# inorganic diphosphatase (PPA2), Macaca fascicularis

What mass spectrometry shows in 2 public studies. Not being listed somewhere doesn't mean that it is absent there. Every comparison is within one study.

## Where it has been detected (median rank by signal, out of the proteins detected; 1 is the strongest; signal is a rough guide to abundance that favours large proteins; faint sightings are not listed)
- spinal cord	#1300 of 5200 (1 study)
- cerebral cortex	#1300 of 5300 (1 study)

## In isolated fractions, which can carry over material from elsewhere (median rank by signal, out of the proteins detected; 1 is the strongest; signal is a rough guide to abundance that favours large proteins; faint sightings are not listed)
- cerebral cortex, synaptosomes	#710 of 7900 (1 study)